**Protein prune homolog 2 (Prune2) in Rattus norvegicus**

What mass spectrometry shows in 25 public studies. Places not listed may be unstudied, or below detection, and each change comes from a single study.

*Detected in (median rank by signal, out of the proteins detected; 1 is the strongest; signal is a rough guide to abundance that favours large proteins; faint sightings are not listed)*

- neurointermediate lobe of pituitary; rank 620 of 7000 (1 study)
- cerebellum molecular layer; rank 990 of 5100 (1 study)
- lung; rank 1400 of 5100 (1 study)
- cultured neuronal cells; rank 1800 of 6300 (1 study)
- spinal cord; rank 2200 of 6600 (3 studies, 1400 to 4300)
- NR8383 cells; rank 2200 of 6000 (1 study)
- cerebellar white matter; rank 2000 of 4900 (1 study)
- hippocampus; rank 2500 of 6400 (4 studies, 1900 to 2800)
- medial amygdala; rank 2300 of 4500 (1 study)
- neocortex; rank 2100 of 3300 (1 study)
- brain; rank 2100 of 3300 (5 studies, 1700 to 2400)
- PC12 cells; rank 2400 of 3600 (3 studies, 1200 to 2400)
- INS-1E cells; rank 4900 of 10000 (1 study)
- testis; rank 3900 of 5600 (1 study)

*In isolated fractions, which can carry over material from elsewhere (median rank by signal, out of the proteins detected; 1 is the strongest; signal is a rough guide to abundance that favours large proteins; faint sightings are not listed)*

- brain, synaptic vesicles; rank 780 of 3200 (1 study)

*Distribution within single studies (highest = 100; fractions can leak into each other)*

- lung 100, skeletal muscle 42, testis 21, kidney 15

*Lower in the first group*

- thapsigargin 200 nM (24 h) vs untreated, in rat INS-1E insulinoma cells: 1.3x (n=2)

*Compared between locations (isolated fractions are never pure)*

- cytoplasm vs total lysate, in Rattus norvegicus INS-1E cells: 2.4x lower (n=3)
- nucleus vs total lysate, in Rattus norvegicus INS-1E cells: 2.4x lower (n=3)
- lung vs kidney, in Rattus norvegicus: 6.3x higher (n=4)
- leg muscle vs kidney, in Rattus norvegicus: 3.1x higher (n=4)